**Rpt6R, Regulatory particle triple-A ATPase 6-related in Drosophila melanogaster [Q9VA54]**

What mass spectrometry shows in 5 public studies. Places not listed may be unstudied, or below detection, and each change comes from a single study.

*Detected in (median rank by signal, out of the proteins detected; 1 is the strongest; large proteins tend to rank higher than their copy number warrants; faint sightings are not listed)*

• testis — #780 of 5700 (1 study)
• prepupa — #950 of 6900 (1 study)

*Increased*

• indirect flight muscles of adult Drosophila melanogaster | salm knockdown vs wild type | 1.5-fold (n=2)
• Drosophila S2R+ cells | Virilizer knockdown vs lacZ control knockdown | quantified only in Vir knockdown (n=4)

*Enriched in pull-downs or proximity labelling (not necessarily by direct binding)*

• immunoprecipitates from synaptosome preparations of adult Drosophila melanogaster heads | anti-BRP immunoprecipitation vs IgG control | 6.8-fold (n=4)